Title: Trypanosoma cruzi C4B63_192g3 Putative AAA ATPase [A0A2V2ULM3]

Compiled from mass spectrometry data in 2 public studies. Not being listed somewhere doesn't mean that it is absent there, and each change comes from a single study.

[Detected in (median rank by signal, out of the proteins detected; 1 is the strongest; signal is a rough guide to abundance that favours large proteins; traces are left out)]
cultured cells (Trypanosoma cruzi with Rattus norvegicus) | #32 of 3100 (1 study)
cultured cells | #34 of 3200 (1 study)

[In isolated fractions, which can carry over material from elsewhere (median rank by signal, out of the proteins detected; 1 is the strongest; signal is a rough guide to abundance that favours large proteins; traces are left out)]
cultured cells, soluble fraction | #40 of 2000 (1 study)